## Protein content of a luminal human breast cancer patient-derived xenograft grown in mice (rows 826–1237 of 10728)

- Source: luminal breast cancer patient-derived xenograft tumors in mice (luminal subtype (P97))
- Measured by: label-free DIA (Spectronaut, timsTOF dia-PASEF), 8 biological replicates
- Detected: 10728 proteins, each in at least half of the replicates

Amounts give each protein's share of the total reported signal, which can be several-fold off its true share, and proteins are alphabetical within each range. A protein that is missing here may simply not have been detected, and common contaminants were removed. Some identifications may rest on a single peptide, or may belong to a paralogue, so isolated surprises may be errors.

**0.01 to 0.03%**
gene name,protein name,matched species
ABCF1,ATP-binding cassette sub-family F member 1,Homo sapiens
ABHD10,"Palmitoyl-protein thioesterase ABHD10, mitochondrial",Homo sapiens
ABHD11,sn-1-specific diacylglycerol lipase ABHD11,Homo sapiens
ACAD9,"Complex I assembly factor ACAD9, mitochondrial",Homo sapiens
ACADM,"Medium-chain specific acyl-CoA dehydrogenase, mitochondrial",Homo sapiens
ACADS,"Short-chain specific acyl-CoA dehydrogenase, mitochondrial",Homo sapiens
ACADVL,"Very long-chain specific acyl-CoA dehydrogenase, mitochondrial",Homo sapiens
ACIN1,Apoptotic chromatin condensation inducer in the nucleus,Homo sapiens
Acot7,Cytosolic acyl coenzyme A thioester hydrolase,Mus musculus
ACP1,Low molecular weight phosphotyrosine protein phosphatase,Homo sapiens
ACTL6A,Actin-like protein 6A,Homo sapiens
Actr1b,Beta-centractin,Mus musculus
ADAR,Double-stranded RNA-specific adenosine deaminase,Homo sapiens
Aebp1,Adipocyte enhancer-binding protein 1,Mus musculus
AFDN,Afadin,Homo sapiens
AHSA1,Activator of 90 kDa heat shock protein ATPase homolog 1,Homo sapiens
AIMP2,Aminoacyl tRNA synthase complex-interacting multifunctional protein 2,Homo sapiens
ALCAM,CD166 antigen,Homo sapiens
Aldh1b1,"Aldehyde dehydrogenase X, mitochondrial",Mus musculus
Aldh6a1,"Methylmalonate-semialdehyde/malonate-semialdehyde dehydrogenase [acylating], mitochondrial",Mus musculus
ALYREF,THO complex subunit 4,Homo sapiens
ANXA11,Annexin A11,Homo sapiens
Anxa2,Annexin A2,Mus musculus
API5,Apoptosis inhibitor 5,Homo sapiens
Apmap,Adipocyte plasma membrane-associated protein,Mus musculus
APMAP,Adipocyte plasma membrane-associated protein,Homo sapiens
Apoa2,Apolipoprotein A-II,Mus musculus
Arf4,ADP-ribosylation factor 4,Mus musculus
ARFGAP2,ADP-ribosylation factor GTPase-activating protein 2,Homo sapiens
ARFIP2,Arfaptin-2,Homo sapiens
Arhgdib,Rho GDP-dissociation inhibitor 2,Mus musculus
ARL1,ADP-ribosylation factor-like protein 1,Homo sapiens
ARL8A,ADP-ribosylation factor-like protein 8A,Homo sapiens
Arpc1b,Actin-related protein 2/3 complex subunit 1B,Mus musculus
Asah1,Acid ceramidase,Mus musculus
ASPH,Aspartyl/asparaginyl beta-hydroxylase,Homo sapiens
ATP13A1,Endoplasmic reticulum transmembrane helix translocase,Homo sapiens
Atp5me,"ATP synthase F(0) complex subunit e, mitochondrial",Mus musculus
ATP5ME,"ATP synthase F(0) complex subunit e, mitochondrial",Homo sapiens
ATP6V0A1,V-type proton ATPase 116 kDa subunit a 1,Homo sapiens
ATXN7L3,Ataxin-7-like protein 3,Homo sapiens
B2m,Beta-2-microglobulin,Mus musculus
BAZ1A,Bromodomain adjacent to zinc finger domain protein 1A,Homo sapiens
BCAP31,B-cell receptor-associated protein 31,Homo sapiens
BCKDHA,"2-oxoisovalerate dehydrogenase subunit alpha, mitochondrial",Homo sapiens
BCLAF1,Bcl-2-associated transcription factor 1,Homo sapiens
BLM,RecQ-like DNA helicase BLM,Homo sapiens
BZW2,eIF5-mimic protein 1,Homo sapiens
C11orf54,Ester hydrolase C11orf54,Homo sapiens
C4b,Complement C4-B,Mus musculus
C8orf82,UPF0598 protein C8orf82,Homo sapiens
CAMK2B,Calcium/calmodulin-dependent protein kinase type II subunit beta,Homo sapiens
Cap1,Adenylyl cyclase-associated protein 1,Mus musculus
Capn1,Calpain-1 catalytic subunit,Mus musculus
CAPN2,Calpain-2 catalytic subunit,Homo sapiens
CARHSP1,Calcium-regulated heat-stable protein 1,Homo sapiens
CARS1,"Cysteine--tRNA ligase, cytoplasmic",Homo sapiens
Cavin1,Caveolae-associated protein 1,Mus musculus
CBX3,Chromobox protein homolog 3,Homo sapiens
CDC5L,Cell division cycle 5-like protein,Homo sapiens
CDH1,Cadherin-1,Homo sapiens
CENPB,Major centromere autoantigen B,Homo sapiens
CFAP100,Cilia- and flagella-associated protein 100,Homo sapiens
CHCHD2,Coiled-coil-helix-coiled-coil-helix domain-containing protein 2,Homo sapiens
CHD4,Chromodomain-helicase-DNA-binding protein 4,Homo sapiens
CHMP4B,Charged multivesicular body protein 4b,Homo sapiens
Ckb,Creatine kinase B-type,Mus musculus
CKMT2,"Creatine kinase S-type, mitochondrial",Homo sapiens
CLIC4,Chloride intracellular channel protein 4,Homo sapiens
CLINT1,Clathrin interactor 1,Homo sapiens
CLU,Clusterin,Homo sapiens
Cndp2,Cytosolic non-specific dipeptidase,Mus musculus
COASY,Bifunctional coenzyme A synthase,Homo sapiens
Col14a1,Collagen alpha-1(XIV) chain,Mus musculus
Col1a2,Collagen alpha-2(I) chain,Mus musculus
COL6A3,Collagen alpha-3(VI) chain,Homo sapiens
COPS4,COP9 signalosome complex subunit 4,Homo sapiens
COTL1,Coactosin-like protein,Homo sapiens
COX7A2,"Cytochrome c oxidase subunit 7A2, mitochondrial",Homo sapiens
Cp,Ceruloplasmin,Mus musculus
CPPED1,Serine/threonine-protein phosphatase CPPED1,Homo sapiens
CPSF6,Cleavage and polyadenylation specificity factor subunit 6,Homo sapiens
CRIP1,Cysteine-rich protein 1,Homo sapiens
CRIP2,Cysteine-rich protein 2,Homo sapiens
Csde1,Cold shock domain-containing protein E1,Mus musculus
CSK,Tyrosine-protein kinase CSK,Homo sapiens
CSRP2,Cysteine and glycine-rich protein 2,Homo sapiens
Cstb,Cystatin-B,Mus musculus
CSTF2,Cleavage stimulation factor subunit 2,Homo sapiens
CSTF3,Cleavage stimulation factor subunit 3,Homo sapiens
CTNNA1,Catenin alpha-1,Homo sapiens
Ctsb,Cathepsin B,Mus musculus
CUTA,Protein CutA,Homo sapiens
CYB5R1,NADH-cytochrome b5 reductase 1,Homo sapiens
Cyb5r3,NADH-cytochrome b5 reductase 3,Mus musculus
CYFIP1,Cytoplasmic FMR1-interacting protein 1,Homo sapiens
DAZAP1,DAZ-associated protein 1,Homo sapiens
DBT,"Lipoamide acyltransferase component of branched-chain alpha-keto acid dehydrogenase complex, mitochondrial",Homo sapiens
Dctn2,Dynactin subunit 2,Mus musculus
DCTN2,Dynactin subunit 2,Homo sapiens
DDAH1,"N(G),N(G)-dimethylarginine dimethylaminohydrolase 1",Homo sapiens
DDX46,Probable ATP-dependent RNA helicase DDX46,Homo sapiens
DHRS7,Dehydrogenase/reductase SDR family member 7,Homo sapiens
DIABLO,Diablo IAP-binding mitochondrial protein,Homo sapiens
DIAPH2,Protein diaphanous homolog 2,Homo sapiens
Dlat,"Dihydrolipoyllysine-residue acetyltransferase component of pyruvate dehydrogenase complex, mitochondrial",Mus musculus
DNAJA1,DnaJ homolog subfamily A member 1,Homo sapiens
DNAJA3,"DnaJ homolog subfamily A member 3, mitochondrial",Homo sapiens
DNAJB11,DnaJ homolog subfamily B member 11,Homo sapiens
DNM1L,Dynamin-1-like protein,Homo sapiens
DNM2,Dynamin-2,Homo sapiens
DPP3,Dipeptidyl peptidase 3,Homo sapiens
DYNLRB1,Dynein light chain roadblock-type 1,Homo sapiens
ECH1,"Delta(3,5)-Delta(2,4)-dienoyl-CoA isomerase, mitochondrial",Homo sapiens
EFHD1,EF-hand domain-containing protein D1,Homo sapiens
EFHD2,EF-hand domain-containing protein D2,Homo sapiens
EHD1,EH domain-containing protein 1,Homo sapiens
EIF2A,Eukaryotic translation initiation factor 2A,Homo sapiens
EIF3J,Eukaryotic translation initiation factor 3 subunit J,Homo sapiens
EIF3M,Eukaryotic translation initiation factor 3 subunit M,Homo sapiens
EIF4E,Eukaryotic translation initiation factor 4E,Homo sapiens
EIF4G2,Eukaryotic translation initiation factor 4 gamma 2,Homo sapiens
Eif5b,Eukaryotic translation initiation factor 5B,Mus musculus
ELAVL1,ELAV-like protein 1,Homo sapiens
ENO2,Gamma-enolase,Homo sapiens
ENOPH1,Enolase-phosphatase E1,Homo sapiens
Epcam,Epithelial cell adhesion molecule,Mus musculus
Esd,S-formylglutathione hydrolase,Mus musculus
EXOC4,Exocyst complex component 4,Homo sapiens
F13a1,Coagulation factor XIII A chain,Mus musculus
F2,Prothrombin,Mus musculus
FIS1,Mitochondrial fission 1 protein,Homo sapiens
FNTA,Protein farnesyltransferase/geranylgeranyltransferase type-1 subunit alpha,Homo sapiens
G3BP1,Ras GTPase-activating protein-binding protein 1,Homo sapiens
G6PD,Glucose-6-phosphate 1-dehydrogenase,Homo sapiens
GATD3,"Glutamine amidotransferase-like class 1 domain-containing protein 3, mitochondrial",Homo sapiens
GFM1,"Elongation factor G, mitochondrial",Homo sapiens
Gfpt2,Glutamine--fructose-6-phosphate aminotransferase [isomerizing] 2,Mus musculus
Gfus,GDP-L-fucose synthase,Mus musculus
Ggct,Gamma-glutamylcyclotransferase,Mus musculus
GLRX3,Glutaredoxin-3,Homo sapiens
GMPPA,Mannose-1-phosphate guanylyltransferase regulatory subunit alpha,Homo sapiens
GMPPB,Mannose-1-phosphate guanylyltransferase catalytic subunit beta,Homo sapiens
GNPDA1,Glucosamine-6-phosphate deaminase 1,Homo sapiens
GOLGA2,Golgin subfamily A member 2,Homo sapiens
GPSM1,G-protein-signaling modulator 1,Homo sapiens
Gpx1,Glutathione peroxidase 1,Mus musculus
GRHPR,Glyoxylate reductase/hydroxypyruvate reductase,Homo sapiens
GSDMD,Gasdermin-D,Homo sapiens
Gstm1,Glutathione S-transferase Mu 1,Mus musculus
GSTM1,Glutathione S-transferase Mu 1,Homo sapiens
Gsto1,Glutathione S-transferase omega-1,Mus musculus
Gstp1,Glutathione S-transferase P 1,Mus musculus
GTF2I,General transcription factor II-I,Homo sapiens
GYG1,Glycogenin-1,Homo sapiens
H1-4,Histone H1.4,Mus musculus
H1-5,Histone H1.5,Homo sapiens
HARS1,"Histidine--tRNA ligase, cytoplasmic",Homo sapiens
HCFC1,Host cell factor 1,Homo sapiens
HDGFL2,Hepatoma-derived growth factor-related protein 2,Homo sapiens
Hdlbp,Vigilin,Mus musculus
HEBP1,Heme-binding protein 1,Homo sapiens
Hexb,Beta-hexosaminidase subunit beta,Mus musculus
HGH1,Protein HGH1 homolog,Homo sapiens
HM13,Signal peptide peptidase,Homo sapiens
HMGCL,"Hydroxymethylglutaryl-CoA lyase, mitochondrial",Homo sapiens
HNRNPUL1,Heterogeneous nuclear ribonucleoprotein U-like protein 1,Homo sapiens
HNRNPUL2,Heterogeneous nuclear ribonucleoprotein U-like protein 2,Homo sapiens
HPX,Hemopexin,Homo sapiens
Hrg,Histidine-rich glycoprotein,Mus musculus
HSD17B12,Very-long-chain 3-oxoacyl-CoA reductase,Homo sapiens
HSP90AB4P,Putative heat shock protein HSP 90-beta 4,Homo sapiens
Hsp90b1,Endoplasmin,Mus musculus
Hspg2,Basement membrane-specific heparan sulfate proteoglycan core protein,Mus musculus
HUWE1,E3 ubiquitin-protein ligase HUWE1,Homo sapiens
IDE,Insulin-degrading enzyme,Homo sapiens
IDH3A,"Isocitrate dehydrogenase [NAD] subunit alpha, mitochondrial",Homo sapiens
IFI30,Gamma-interferon-inducible lysosomal thiol reductase,Homo sapiens
IGFBP5,Insulin-like growth factor-binding protein 5,Homo sapiens
ILK,Scaffold protein ILK,Homo sapiens
IMPA1,Inositol monophosphatase 1,Homo sapiens
ISOC2,Isochorismatase domain-containing protein 2,Homo sapiens
Itih4,"Inter alpha-trypsin inhibitor, heavy chain 4",Mus musculus
JPT1,Jupiter microtubule associated homolog 1,Homo sapiens
JUP,Junction plakoglobin,Homo sapiens
KIF5B,Kinesin-1 heavy chain,Homo sapiens
KPNA3,Importin subunit alpha-4,Homo sapiens
KTN1,Kinectin,Homo sapiens
LACTB2,Endoribonuclease LACTB2,Homo sapiens
LAMTOR3,Ragulator complex protein LAMTOR3,Homo sapiens
Larp1,La-related protein 1,Mus musculus
LETM1,Mitochondrial proton/calcium exchanger protein,Homo sapiens
LMCD1,LIM and cysteine-rich domains protein 1,Homo sapiens
LMNB2,Lamin-B2,Homo sapiens
LRBA,Lipopolysaccharide-responsive and beige-like anchor protein,Homo sapiens
LSM1,U6 snRNA-associated Sm-like protein LSm1,Homo sapiens
LSM4,U6 snRNA-associated Sm-like protein LSm4,Homo sapiens
MAN2B1,Lysosomal alpha-mannosidase,Homo sapiens
Map3k19,Mitogen-activated protein kinase kinase kinase 19,Mus musculus
MAPK1,Mitogen-activated protein kinase 1,Homo sapiens
MAPRE1,Microtubule-associated protein RP/EB family member 1,Homo sapiens
Marcks,Myristoylated alanine-rich C-kinase substrate,Mus musculus
Matr3,Matrin-3,Mus musculus
MB,Myoglobin,Homo sapiens
MCCC1,"Methylcrotonoyl-CoA carboxylase subunit alpha, mitochondrial",Homo sapiens
MCCC2,"Methylcrotonoyl-CoA carboxylase beta chain, mitochondrial",Homo sapiens
MCM2,DNA replication licensing factor MCM2,Homo sapiens
MCM3,DNA replication licensing factor MCM3,Homo sapiens
MCM6,DNA replication licensing factor MCM6,Homo sapiens
MESD,LRP chaperone MESD,Homo sapiens
MGST3,"Glutathione S-transferase 3, mitochondrial",Homo sapiens
MRPL41,Large ribosomal subunit protein mL41,Homo sapiens
MRPS22,Small ribosomal subunit protein mS22,Homo sapiens
MT-CO2,Cytochrome c oxidase subunit 2,Homo sapiens
MTCH2,Mitochondrial carrier homolog 2,Homo sapiens
Myh4,Myosin-4,Mus musculus
Myl1,"Myosin light chain 1/3, skeletal muscle isoform",Mus musculus
MYO6,Unconventional myosin-VI,Homo sapiens
MZB1,Marginal zone B- and B1-cell-specific protein,Homo sapiens
NAGLU,Alpha-N-acetylglucosaminidase,Homo sapiens
NAPA,Alpha-soluble NSF attachment protein,Homo sapiens
NASP,Nuclear autoantigenic sperm protein,Homo sapiens
Ncl,Nucleolin,Mus musculus
Ndrg1,Protein NDRG1,Mus musculus
NDUFA12,NADH dehydrogenase [ubiquinone] 1 alpha subcomplex subunit 12,Homo sapiens
Ndufa8,NADH dehydrogenase [ubiquinone] 1 alpha subcomplex subunit 8,Mus musculus
NDUFA9,"NADH dehydrogenase [ubiquinone] 1 alpha subcomplex subunit 9, mitochondrial",Homo sapiens
Ndufab1,"Acyl carrier protein, mitochondrial",Mus musculus
NDUFB10,NADH dehydrogenase [ubiquinone] 1 beta subcomplex subunit 10,Homo sapiens
Ndufs1,"NADH-ubiquinone oxidoreductase 75 kDa subunit, mitochondrial",Mus musculus
NDUFS3,"NADH dehydrogenase [ubiquinone] iron-sulfur protein 3, mitochondrial",Homo sapiens
NDUFS4,"NADH dehydrogenase [ubiquinone] iron-sulfur protein 4, mitochondrial",Homo sapiens
NIBAN2,Protein Niban 2,Homo sapiens
NIPSNAP2,Protein NipSnap homolog 2,Homo sapiens
NLN,"Neurolysin, mitochondrial",Homo sapiens
NME3,Nucleoside diphosphate kinase 3,Homo sapiens
NPEPL1,Probable aminopeptidase NPEPL1,Homo sapiens
NSF,Vesicle-fusing ATPase,Homo sapiens
NSUN2,RNA cytosine C(5)-methyltransferase NSUN2,Homo sapiens
NTPCR,Cancer-related nucleoside-triphosphatase,Homo sapiens
Nucb1,Nucleobindin-1,Mus musculus
Nucb2,Nucleobindin-2,Mus musculus
NUCB2,Nucleobindin-2,Homo sapiens
NUDT3,Diphosphoinositol polyphosphate phosphohydrolase 1,Homo sapiens
OAS2,2'-5'-oligoadenylate synthase 2,Homo sapiens
OLFML3,Olfactomedin-like protein 3,Homo sapiens
Orm1,Alpha-1-acid glycoprotein 1,Mus musculus
OSTF1,Osteoclast-stimulating factor 1,Homo sapiens
PACSIN2,Protein kinase C and casein kinase substrate in neurons protein 2,Homo sapiens
Pafah1b1,Platelet-activating factor acetylhydrolase IB subunit beta,Mus musculus
PBDC1,Protein PBDC1,Homo sapiens
Pbp2,Phosphatidylethanolamine-binding protein 2,Mus musculus
PCBD1,Pterin-4-alpha-carbinolamine dehydratase,Homo sapiens
PCLO,Protein piccolo,Homo sapiens
PCNP,PEST proteolytic signal-containing nuclear protein,Homo sapiens
PCYT1A,Choline-phosphate cytidylyltransferase A,Homo sapiens
Pdcd5,Programmed cell death protein 5,Mus musculus
PDCD6,Programmed cell death protein 6,Homo sapiens
PEPD,Xaa-Pro dipeptidase,Homo sapiens
PFDN2,Prefoldin subunit 2,Homo sapiens
PFDN5,Prefoldin subunit 5,Homo sapiens
PFKM,"ATP-dependent 6-phosphofructokinase, muscle type",Homo sapiens
Pgk1,Phosphoglycerate kinase 1,Mus musculus
PGK2,Phosphoglycerate kinase 2,Homo sapiens
PGM3,Phosphoacetylglucosamine mutase,Homo sapiens
PGRMC1,Membrane-associated progesterone receptor component 1,Homo sapiens
PGRMC2,Membrane-associated progesterone receptor component 2,Homo sapiens
PICALM,Phosphatidylinositol-binding clathrin assembly protein,Homo sapiens
PLEKHF2,Pleckstrin homology domain-containing family F member 2,Homo sapiens
Plg,Plasminogen,Mus musculus
PLS3,Plastin-3,Homo sapiens
PMM2,Phosphomannomutase 2,Homo sapiens
PMVK,Phosphomevalonate kinase,Homo sapiens
PNPT1,"Polyribonucleotide nucleotidyltransferase 1, mitochondrial",Homo sapiens
POTEI,POTE ankyrin domain family member I,Homo sapiens
Ppic,Peptidyl-prolyl cis-trans isomerase C,Mus musculus
PPIH,Peptidyl-prolyl cis-trans isomerase H,Homo sapiens
Prdx6,Peroxiredoxin-6,Mus musculus
PREP,Prolyl endopeptidase,Homo sapiens
PRKRA,Interferon-inducible double-stranded RNA-dependent protein kinase activator A,Homo sapiens
PRMT5,Protein arginine N-methyltransferase 5,Homo sapiens
PRPF40A,Pre-mRNA-processing factor 40 homolog A,Homo sapiens
PSMB6,Proteasome subunit beta type-6,Homo sapiens
PSMB7,Proteasome subunit beta type-7,Homo sapiens
PSMD12,26S proteasome non-ATPase regulatory subunit 12,Homo sapiens
PSMD13,26S proteasome non-ATPase regulatory subunit 13,Homo sapiens
PSMD3,26S proteasome non-ATPase regulatory subunit 3,Homo sapiens
PSMD6,26S proteasome non-ATPase regulatory subunit 6,Homo sapiens
PSMD7,26S proteasome non-ATPase regulatory subunit 7,Homo sapiens
PSMD8,26S proteasome non-ATPase regulatory subunit 8,Homo sapiens
Ptbp1,Polypyrimidine tract-binding protein 1,Mus musculus
PTGR1,Prostaglandin reductase 1,Homo sapiens
Pycr1,"Pyrroline-5-carboxylate reductase 1, mitochondrial",Mus musculus
PYCR2,Pyrroline-5-carboxylate reductase 2,Homo sapiens
PYCR3,Pyrroline-5-carboxylate reductase 3,Homo sapiens
PYGL,"Glycogen phosphorylase, liver form",Homo sapiens
RAB5A,Ras-related protein Rab-5A,Homo sapiens
Rad23a,UV excision repair protein RAD23 homolog A,Mus musculus
Rala,Ras-related protein Ral-A,Mus musculus
RANBP1,Ran-specific GTPase-activating protein,Homo sapiens
RANGAP1,Ran GTPase-activating protein 1,Homo sapiens
RBM12,RNA-binding protein 12,Homo sapiens
RBM47,RNA-binding protein 47,Homo sapiens
RCC1,Regulator of chromosome condensation,Homo sapiens
ROBO1,Roundabout homolog 1,Homo sapiens
RPA1,Replication protein A 70 kDa DNA-binding subunit,Homo sapiens
RPL21,Large ribosomal subunit protein eL21,Homo sapiens
RPL26L1,Ribosomal protein uL24-like,Homo sapiens
RPL29,Large ribosomal subunit protein eL29,Homo sapiens
Rplp1,Large ribosomal subunit protein P1,Mus musculus
RSL1D1,Ribosomal L1 domain-containing protein 1,Homo sapiens
S100A10,Protein S100-A10,Homo sapiens
S100A14,Protein S100-A14,Homo sapiens
S100a4,Protein S100-A4,Mus musculus
S100a6,Protein S100-A6,Mus musculus
S100a9,Protein S100-A9,Mus musculus
SARNP,SAP domain-containing ribonucleoprotein,Homo sapiens
Sarnp,SAP domain-containing ribonucleoprotein,Mus musculus
SARS1,"Serine--tRNA ligase, cytoplasmic",Homo sapiens
SCRIB,Protein scribble homolog,Homo sapiens
SDHA,"Succinate dehydrogenase [ubiquinone] flavoprotein subunit, mitochondrial",Homo sapiens
SEC13,Protein SEC13 homolog,Homo sapiens
SEC23IP,SEC23-interacting protein,Homo sapiens
SELENOM,Selenoprotein M,Homo sapiens
SERPINB1,Leukocyte elastase inhibitor,Homo sapiens
SERPINB6,Serpin B6,Homo sapiens
Serpinb6,Serpin B6,Mus musculus
Serpinc1,Antithrombin-III,Mus musculus
SF3A1,Splicing factor 3A subunit 1,Homo sapiens
SFXN1,Sideroflexin-1,Homo sapiens
SHTN1,Shootin-1,Homo sapiens
SLC1A5,Neutral amino acid transporter B(0),Homo sapiens
SLC25A11,Mitochondrial 2-oxoglutarate/malate carrier protein,Homo sapiens
SLC3A2,Amino acid transporter heavy chain SLC3A2,Homo sapiens
SLIRP,"SRA stem-loop-interacting RNA-binding protein, mitochondrial",Homo sapiens
SMARCC1,SWI/SNF complex subunit SMARCC1,Homo sapiens
Snd1,Staphylococcal nuclease domain-containing protein 1,Mus musculus
SNRNP70,U1 small nuclear ribonucleoprotein 70 kDa,Homo sapiens
SPTBN1,"Spectrin beta chain, non-erythrocytic 1",Homo sapiens
SRP68,Signal recognition particle subunit SRP68,Homo sapiens
SRP72,Signal recognition particle subunit SRP72,Homo sapiens
SRPRB,Signal recognition particle receptor subunit beta,Homo sapiens
SRRM1,Serine/arginine repetitive matrix protein 1,Homo sapiens
SRRT,Serrate RNA effector molecule homolog,Homo sapiens
SRSF11,Serine/arginine-rich splicing factor 11,Homo sapiens
SRSF6,Serine/arginine-rich splicing factor 6,Homo sapiens
SSRP1,FACT complex subunit SSRP1,Homo sapiens
STUB1,E3 ubiquitin-protein ligase CHIP,Homo sapiens
Suclg1,"Succinate--CoA ligase [ADP/GDP-forming] subunit alpha, mitochondrial",Mus musculus
SUMF2,Inactive C-alpha-formylglycine-generating enzyme 2,Homo sapiens
SUPT16H,FACT complex subunit SPT16,Homo sapiens
TAF5L,TAF5-like RNA polymerase II p300/CBP-associated factor-associated factor 65 kDa subunit 5L,Homo sapiens
Tbca,Tubulin-specific chaperone A,Mus musculus
TBCA,Tubulin-specific chaperone A,Homo sapiens
TBL1XR1,F-box-like/WD repeat-containing protein TBL1XR1,Homo sapiens
TECR,Very-long-chain enoyl-CoA reductase,Homo sapiens
TFG,Protein TFG,Homo sapiens
Thbs2,Thrombospondin-2,Mus musculus
THUMPD1,THUMP domain-containing protein 1,Homo sapiens
TIA1,Cytotoxic granule associated RNA binding protein TIA1,Homo sapiens
TIMM50,Mitochondrial import inner membrane translocase subunit TIM50,Homo sapiens
TIMM8A,Mitochondrial import inner membrane translocase subunit Tim8 A,Homo sapiens
TKFC,Triokinase/FMN cyclase,Homo sapiens
TLN1,Talin-1,Homo sapiens
Tmed4,Transmembrane emp24 domain-containing protein 4,Mus musculus
TMED5,Transmembrane emp24 domain-containing protein 5,Homo sapiens
TMEM263,Transmembrane protein 263,Homo sapiens
TMEM70,"Transmembrane protein 70, mitochondrial",Homo sapiens
TMOD3,Tropomodulin-3,Homo sapiens
TMPO,"Lamina-associated polypeptide 2, isoform alpha",Homo sapiens
TNKS1BP1,182 kDa tankyrase-1-binding protein,Homo sapiens
Tnn,Tenascin-N,Mus musculus
TNPO1,Transportin-1,Homo sapiens
Tomm22,Mitochondrial import receptor subunit TOM22 homolog,Mus musculus
TOMM70,Mitochondrial import receptor subunit TOM70,Homo sapiens
TOP1,DNA topoisomerase 1,Homo sapiens
Top2b,DNA topoisomerase 2-beta,Mus musculus
TPP1,Tripeptidyl-peptidase 1,Homo sapiens
Trap1,"Heat shock protein 75 kDa, mitochondrial",Mus musculus
TRIM25,E3 ubiquitin/ISG15 ligase TRIM25,Homo sapiens
TRMT10C,tRNA methyltransferase 10 homolog C,Homo sapiens
TRPS1,Zinc finger transcription factor Trps1,Homo sapiens
TSN,Translin,Homo sapiens
TSTD1,Thiosulfate:glutathione sulfurtransferase,Homo sapiens
TTC38,Tetratricopeptide repeat protein 38,Homo sapiens
TWF1,Twinfilin-1,Homo sapiens
TWF2,Twinfilin-2,Homo sapiens
TXNDC12,Thioredoxin domain-containing protein 12,Homo sapiens
UBAP2L,Ubiquitin-associated protein 2-like,Homo sapiens
UBR5,E3 ubiquitin-protein ligase UBR5,Homo sapiens
UCHL5,Ubiquitin carboxyl-terminal hydrolase isozyme L5,Homo sapiens
UFD1,Ubiquitin recognition factor in ER-associated degradation protein 1,Homo sapiens
UFL1,E3 UFM1-protein ligase 1,Homo sapiens
UGDH,UDP-glucose 6-dehydrogenase,Homo sapiens
UGGT1,UDP-glucose:glycoprotein glucosyltransferase 1,Homo sapiens
Uhrf2,E3 ubiquitin-protein ligase UHRF2,Mus musculus
UMPS,Uridine 5'-monophosphate synthase,Homo sapiens
UPF1,Regulator of nonsense transcripts 1,Homo sapiens
UQCRFS1,"Cytochrome b-c1 complex subunit Rieske, mitochondrial",Homo sapiens
Vat1,Synaptic vesicle membrane protein VAT-1 homolog,Mus musculus
VCPIP1,Deubiquitinating protein VCPIP1,Homo sapiens
VPS26A,Vacuolar protein sorting-associated protein 26A,Homo sapiens
VPS4B,Vacuolar protein sorting-associated protein 4B,Homo sapiens
VRK1,Serine/threonine-protein kinase VRK1,Homo sapiens
VWA8,von Willebrand factor A domain-containing protein 8,Homo sapiens
Xpnpep1,Xaa-Pro aminopeptidase 1,Mus musculus
XPO1,Exportin-1,Homo sapiens
XPO5,Exportin-5,Homo sapiens
Xrn2,5'-3' exoribonuclease 2,Mus musculus
YARS1,"Tyrosine--tRNA ligase, cytoplasmic",Homo sapiens
YTHDF3,YTH domain-containing family protein 3,Homo sapiens
Ywhaz,14-3-3 protein zeta/delta,Mus musculus